== Polyamine-transporting ATPase 13A2 (ATP13A2) in Homo sapiens ==

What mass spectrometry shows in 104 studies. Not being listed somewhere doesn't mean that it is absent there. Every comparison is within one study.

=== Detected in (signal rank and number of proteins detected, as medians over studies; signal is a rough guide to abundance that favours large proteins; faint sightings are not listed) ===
- organotypic epidermis: no. 1400 of 6700 (1 study)
- D283 Med cells: no. 2500 of 9600 (1 study)
- glioma stem cells: no. 2200 of 7000 (1 study)
- LPS141 cells: no. 2400 of 6600 (1 study)
- blood neutrophils: no. 2400 of 4300 (3 studies, 1700 to 2900)
- iPSC-derived dopaminergic neurons: no. 3500 of 8800 (1 study)
- astrocytes: no. 2800 of 5600 (1 study)
- white matter: no. 3100 of 6900 (1 study)
- patient-derived tumoroids: no. 3200 of 6600 (1 study)
- prefrontal cortex: no. 3800 of 8500 (1 study)
- placenta barrier model: no. 3600 of 7200 (1 study)
- iPSC-derived astrocytes: no. 3500 of 6800 (2 studies, 2800 to 4300)
- SK-MEL-28 cells: no. 4500 of 11000 (1 study)
- SU.86.86 cells: no. 3900 of 7900 (1 study)
- proximal tubular epithelial cells: no. 3500 of 6400 (1 study)
- glioblastoma cells: no. 4200 of 8700 (2 studies, 2100 to 6300)
- hepatic stellate cells: no. 3700 of 6400 (1 study)
- aortic smooth muscle cells: no. 3400 of 5300 (1 study)
- KM12 cells: no. 3900 of 6700 (1 study)
- T-REx-293 cells: no. 4500 of 8900 (1 study)
- astrocytes (Homo sapiens with Severe acute respiratory syndrome coronavirus 2): no. 3600 of 5600 (1 study)
- keratinocytes: no. 3400 of 4900 (1 study)
- astrocytes (Homo sapiens with Human immunodeficiency virus 1 with Severe acute respiratory syndrome coronavirus 2): no. 3700 of 5600 (1 study)
- K029A cells: no. 3900 of 6300 (1 study)
- intestinal epithelial cell monolayers: no. 3700 of 5500 (1 study)
- iPSC-derived endothelial cells: no. 4100 of 6700 (1 study)
- Flp-In T-REx 293 cells: no. 4500 of 8300 (1 study)
- skin organoid epidermis: no. 4200 of 7100 (1 study)
- NCI-H1568 cells: no. 4300 of 7200 (1 study)
- kidney tubular epithelial cells: no. 4900 of 9200 (1 study)
- HEK293T cells: no. 4500 of 7700 (2 studies, 4100 to 4900)
- iPSC-derived cardiomyocytes: no. 5400 of 11000 (1 study)
- N/TERT-1 keratinocytes: no. 4300 of 6900 (1 study)
- MDA-MB-231 cells: no. 5100 of 9400 (3 studies, 3700 to 6300)
- K562 cells: no. 4200 of 6400 (2 studies, 3200 to 5200)
- H441 cells: no. 4700 of 7700 (2 studies, 3800 to 5500)
- HEK293 cells: no. 4900 of 8400 (6 studies, 4400 to 7000)
- HMy2.C1R cells: no. 4700 of 7700 (1 study)
- HCT116 cells: no. 5400 of 9900 (2 studies, 4900 to 5800)
- MEL202 R625G-DEG cells: no. 4900 of 7900 (1 study)
- enteroids: no. 4400 of 6300 (1 study)
- iPSC-derived neural cells: no. 5100 of 8300 (1 study)
- lentoid bodies: no. 5300 of 8700 (1 study)
- melanoma cells: no. 4900 of 7400 (1 study)
- ARPE-19 cells: no. 5200 of 8300 (1 study)
- iPSC-derived macrophages: no. 5500 of 9100 (1 study)
- trophectoderm-like cells: no. 5300 of 8600 (1 study)
- LS180 cells: no. 6000 of 11000 (1 study)
- MDA-MB-468 cells: no. 6000 of 11000 (1 study)
- valve interstitial cells: no. 5000 of 7600 (1 study)
- renal proximal tubular epithelial cells (Homo sapiens with BK polyomavirus): no. 5000 of 7500 (1 study)
- renal proximal tubular epithelial cells: no. 5100 of 7500 (1 study)
- KYSE-270 cells: no. 5300 of 8300 (1 study)
- A375 cells: no. 5500 of 9000 (1 study)
- blood outgrowth endothelial cells: no. 5400 of 8300 (1 study)
- urothelial cells: no. 5100 of 7500 (1 study)
- urothelial cells (Homo sapiens with BK polyomavirus): no. 5200 of 7500 (1 study)
- JJN-3 cells: no. 5700 of 8400 (1 study)
- induced pluripotent stem cells: no. 5800 of 8800 (2 studies, 5200 to 6500)
- NCI-H660 cells: no. 6100 of 9500 (1 study)
- PC-3 cells: no. 6100 of 9000 (1 study)
- SH-SY5Y cells: no. 6500 of 9400 (1 study)
- 1321N1 cells: no. 7100 of 11000 (1 study)

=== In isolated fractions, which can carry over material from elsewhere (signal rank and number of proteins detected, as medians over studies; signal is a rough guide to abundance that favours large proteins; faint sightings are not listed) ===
- A549 cells, late endosomes (Homo sapiens with Influenza A virus): no. 600 of 7200 (1 study)
- K562 cells, lysosomes: no. 560 of 3700 (1 study)
- HEK293T cells, lysosomes: no. 520 of 2700 (1 study)
- metastatic melanoma tissue, extracellular vesicles: no. 1800 of 6000 (1 study)

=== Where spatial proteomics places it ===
- lysosome: Flp-In 293 cells, U2OS cells, HEK293 cells
- Golgi apparatus, including endosome and lysosome: HCC827 cells, MCF7 cells, NCI-H322 cells, U251 cells

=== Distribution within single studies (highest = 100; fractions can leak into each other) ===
- thyroid cancer cells 100, biliary tract cancer cell lines 93, pleura cancer cell lines 90, soft tissue cancer cell lines 89, down to autonomic ganglia cancer cell lines 34
- HCC70 cells 100, SK-BR-3 cells 73, HCC1569 cells 59, HCC1954 cells 57, down to LCC2 cells 48
- SK-MEL-1 cells 100, SK-MEL-3 cells 38, RPMI-7951 cells 38, G-361 cells 26, down to A375 cells 20
- NALM-6 cells 100, Kasumi-10 cells 90, SUP-B15 cells 81, NALM-16 cells 80, down to COG-LL-402h cells 29
- SU.86.86 cells 100, KYSE-270 cells 38, COR-L24 cells 22

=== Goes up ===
- ITM2B knockdown vs control [migrasomes purified from human 786-O renal carcinoma cells]: 1.6-fold (n=3)
- riboflavin-deficient vs 1 µM riboflavin medium, 144 h [human A375 melanoma cells]: 1.7-fold (n=5)
- cortical organoids (IDMA medium) vs undifferentiated iPSCs [10-week cortical organoids differentiated from human induced pluripotent stem cells vs human induced pluripotent stem cells (UCLiOO017-A-1 line)]: quantified only in IDMA organoid (n=3)
- 14 days of differentiation (PBS) vs undifferentiated [human neural stem cells differentiated in culture for 14 days vs human neural stem cells in culture]: quantified only in PBS (n=3)
- replicative senescence vs proliferative cells [human IMR90 lung fibroblasts]: 1.5-fold (n=4)
- Ngn2-induced neurons (18 days) vs hiPSCs [human hiPSC-derived Ngn2-induced neurons vs human hiPSCs]: 23-fold (n=2)
- day 14 of neuronal induction vs undifferentiated iPSCs [human iPSC-derived cells carrying doxycycline-inducible NGN2, cultured feeder-free]: 2.3-fold (n=3)
- iPSC 201B7 vs parental dermal fibroblasts [human induced pluripotent stem cells 201B7 vs human dermal fibroblasts HDF1388 in culture]: 1.6-fold (n=3)
- day 28 of neuronal differentiation vs undifferentiated iPSCs [human KOLF2.1J iPSCs differentiated into neurons in culture]: 1.6-fold (n=5)
- day 7 of differentiation vs day 0 iPSCs [human Ff-I01 iPSCs differentiated into hepatocyte-like cells in 2D culture]: 1.9-fold (n=3)
- day 9 of differentiation vs day 0 iPSCs [human Ff-I01 iPSCs differentiated into hepatocyte-like cells in 2D culture]: 2.4-fold (n=3)
- day 11 of differentiation vs day 0 iPSCs [human Ff-I01 iPSCs differentiated into hepatocyte-like cells in 2D culture]: 2-fold (n=3)
- day 13 of differentiation vs day 0 iPSCs [human Ff-I01 iPSCs differentiated into hepatocyte-like cells in 2D culture]: 2.4-fold (n=3); this study has 2 more such comparisons
- CL1-5 cell line vs CL1-0 cell line [membrane proteins from human lung adenocarcinoma cell lines]: 2.4-fold (n=3)
- palbociclib (7 days) vs DMSO, in serum-containing medium [human MDA-MB-231 breast cancer cells]: 2-fold (n=2)
- palbociclib (7 days) vs DMSO, serum-free medium for the last 24 h [human MDA-MB-231 breast cancer cells]: 1.8-fold (n=3)
- 500 nM brequinar (7 days) vs DMSO [human PaTu-8902 pancreatic cancer cells]: 1.8-fold (n=3)
- 5 uM brequinar (7 days) vs DMSO [human PaTu-8902 pancreatic cancer cells]: 1.5-fold (n=3)
- differentiation for 10 days vs undifferentiated, wild type [human SH-SY5Y neuroblastoma cells]: 1.5-fold (n=3)
- 500 nM decitabine vs untreated [human SKOV3-IP1 ovarian cancer cells]: quantified only in decitabine (n=3)

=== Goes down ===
- adrenocortical tumour vs normal adrenal tissue [adrenal gland tissue from children]: 1.6-fold (n=32)
- SARS-CoV-2 infection vs mock [primary human brain astrocytes cultured from healthy cortical tissue]: 1.9-fold (n=3)
- HIV-1 and SARS-CoV-2 co-infection vs mock [primary human brain astrocytes cultured from healthy cortical tissue]: 2-fold (n=3)
- 5 µM FRB44 vs untreated [patient-derived GNS166 glioma stem cells cultured as adherent neural stem cell cultures]: 1.7-fold (n=4)
- FOXRED1 knockout vs wild type [human HEK293T cells]: 8.9-fold (n=3)
- NDUFA8 knockout vs wild type [human HEK293T cells]: 5.7-fold (n=3)
- LYSET knockout vs wild type [lysosomes purified from human HEK293T cells]: 1.5-fold (n=3)
- day 4 vs day 0 of neuronal differentiation [H9 human embryonic stem cells differentiating into induced neurons by NGN2 induction]: 1.8-fold (n=2)
- day 6 vs day 0 of neuronal differentiation [H9 human embryonic stem cells differentiating into induced neurons by NGN2 induction]: 1.7-fold (n=2)
- day 8 vs day 0 of neuronal differentiation [H9 human embryonic stem cells differentiating into induced neurons by NGN2 induction]: 1.8-fold (n=2)
- day 10 vs day 0 of neuronal differentiation [H9 human embryonic stem cells differentiating into induced neurons by NGN2 induction]: 1.6-fold (n=2)
- day 12 vs day 0 of neuronal differentiation [H9 human embryonic stem cells differentiating into induced neurons by NGN2 induction]: 1.5-fold (n=2)
- JC polyomavirus infection (day 28) vs mock infection [small extracellular vesicles from the supernatant of human iPSC-derived astrocytes]: 3-fold (n=4)
- passage 0 vs day 17 of differentiation [human induced pluripotent stem cells differentiated into keratinocytes in culture]: quantified only in Day 17 (n=5)
- CDS2 knockout vs control sgRNA [human K562 leukemia cells]: 2.6-fold (n=4)
- ATP6V1E1 knockdown vs non-targeting control [lysosomes isolated by Lyso-IP from human K562 CRISPRi cells (total lysosomal extract)]: 2.6-fold (n=3)
- differentiation day 2 (48 h) vs proliferating myoblasts (day -1) [immortalized human KM155C25 skeletal muscle satellite cells]: 1.5-fold (n=3)
- differentiation day 3 (72 h) vs proliferating myoblasts (day -1) [immortalized human KM155C25 skeletal muscle satellite cells]: 2-fold (n=3)
- differentiation day 4 (96 h) vs proliferating myoblasts (day -1) [immortalized human KM155C25 skeletal muscle satellite cells]: 2.3-fold (n=3)
- doxycycline-induced CDS2 knockout vs DMSO vehicle [human MP41 uveal melanoma cells expressing Cas9 with a doxycycline-inducible CDS2 sgRNA]: 1.6-fold (n=3)
- IFN-γ (24 h) vs no IFN-γ, both with negative control siRNA [human NCI-H1944 lung adenocarcinoma cells]: 1.4-fold (n=3)
- IFN-γ (48 h) vs no IFN-γ, both with negative control siRNA [human NCI-H1944 lung adenocarcinoma cells]: 1.6-fold (n=3)
- 48 h after enzymatic dissociation vs undissociated monolayer [human induced pluripotent stem cell-derived retinal pigment epithelium monolayers]: 1.5-fold (n=3)
- temozolomide for 6 days vs untreated [human U251 glioblastoma cells under continuous temozolomide treatment]: 1.5-fold (n=5)
- TBXT-inhibiting DARPin D4 vs control DARPin E3_5, both with non-targeting sgRNA [human UM-Chor1 chordoma cells expressing Cas9]: 2.2-fold (n=3)
- TBXT-inhibiting DARPin D4 vs control DARPin E3_5, both with IGFBP3 knockout [human UM-Chor1 chordoma cells expressing Cas9]: 2.2-fold (n=3)

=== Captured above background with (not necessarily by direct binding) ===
- TMEM192-3xHA vs TMEM192-2xFLAG IP, in parental cells [lysosome immunoprecipitations from human 293T cells expressing tagged TMEM192]: quantified only in PAR HA LysoIP (n=4)
- TMEM192-3xHA vs TMEM192-2xFLAG IP, in TECPR2 mutant cells [lysosome immunoprecipitations from human 293T cells expressing tagged TMEM192]: quantified only in MUT HA LysoIP (n=4)
- lysosomal APEX2 (LAMP1) vs cytosolic APEX2 (NES) [streptavidin pull-downs of APEX2-biotinylated proteins from human HEK293T cells]: 7.4-fold (n=3)
- late endosome/lysosome APEX2 (LAMTOR1) vs cytosolic APEX2 (NES) [streptavidin pull-downs of APEX2-biotinylated proteins from human HEK293T cells]: 4.5-fold (n=3)

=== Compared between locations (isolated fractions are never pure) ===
- late vs early endosomes, infected without amphotericin B [Homo sapiens A549 cells]: 6.7-fold higher (n=3)

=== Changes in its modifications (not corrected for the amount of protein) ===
- S151 phosphorylation (Q9NQ11): trametinib (1 µM, 2 h) vs DMSO [human WM239a melanoma cells stably expressing BRAF V600E]: 66-fold lower (n=4)